## VIT_08s0040g01190, 3-oxoacyl-[acyl-carrier-protein] reductase FabG in Vitis vinifera

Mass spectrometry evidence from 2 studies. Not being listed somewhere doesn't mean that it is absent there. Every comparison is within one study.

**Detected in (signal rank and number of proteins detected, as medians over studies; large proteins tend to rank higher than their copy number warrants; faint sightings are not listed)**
  berry skin; no. 410 of 1000 (1 study)
  berry skin (Vitis vinifera with Vitis labrusca); no. 410 of 820 (1 study)
  berry skin (Vitis vinifera with Vitis berlandieri with Vitis riparia); no. 590 of 1000 (1 study)

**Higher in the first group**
  veraison vs pre-veraison, in berry mesocarp of Niagara Rosada grapevine: 4.3× (n=3)
  post-veraison vs pre-veraison, in berry mesocarp of Niagara Rosada grapevine: 11× (n=3)
  post-veraison vs veraison, in berry mesocarp of Niagara Rosada grapevine: 2.3× (n=3)